Zymomonas mobilis ZMO1116 (Glutamate synthase, small subunit)

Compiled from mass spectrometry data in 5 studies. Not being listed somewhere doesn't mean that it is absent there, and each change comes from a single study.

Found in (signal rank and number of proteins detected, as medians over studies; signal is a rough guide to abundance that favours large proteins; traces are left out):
* cultured cells | no. 200 of 1500 (5 studies, 75 to 380)

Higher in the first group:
* Zymomonas mobilis ZM4 cells grown in minimal medium with glucose vs Zymomonas mobilis ZM4 cells grown in rich medium with glucose | minimal vs rich medium, anaerobic, growth phase | 3.4-fold (n=3)
* Zymomonas mobilis ZM4 cells grown in minimal medium with glucose vs Zymomonas mobilis ZM4 cells grown in rich medium with glucose | minimal vs rich medium, anaerobic, stationary phase | 4-fold (n=3)

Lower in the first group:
* Zymomonas mobilis ZM4 cultures in minimal glucose medium | oxygen exposure for 60 min vs anaerobic time zero | 1.5-fold (n=3)
* Zymomonas mobilis ZM4 cultures in minimal glucose medium | oxygen exposure for 120 min vs anaerobic time zero | 2-fold (n=3)
* cell pellets of Zymomonas mobilis ZM4 expressing Caulobacter crescentus glycosyl hydrolase GH3 | cellobiose-adapted growth vs glucose growth | 2-fold (n=3)
* extracellular fraction (culture supernatant) of Zymomonas mobilis ZM4 expressing Caulobacter crescentus glycosyl hydrolase GH3 | cellobiose-adapted growth vs glucose growth | 1.7-fold (n=3)
* Zymomonas mobilis ZM4 cells grown in rich medium with glucose | aerobic vs anaerobic growth, rich medium, growth phase | 1.8-fold (n=3)
* Zymomonas mobilis ZM4 cells grown in rich medium with glucose | aerobic vs anaerobic growth, rich medium, stationary phase | 2.3-fold (n=3)
* anaerobic minimal-medium cultures of Zymomonas mobilis ZM4 grown on glucose | ammonium-limited shift to N2 fixation (1 h) vs ammonium-replete control at 1 h | 1.6-fold (n=2)
* anaerobic minimal-medium cultures of Zymomonas mobilis ZM4 grown on glucose | ammonium-limited shift to N2 fixation (2 h) vs ammonium-replete control at 2 h | 1.5-fold (n=2)
* Zymomonas mobilis ZM4 cultures grown anaerobically | 0.15 M isobutanol vs untreated minimal medium | 2.1-fold (n=4)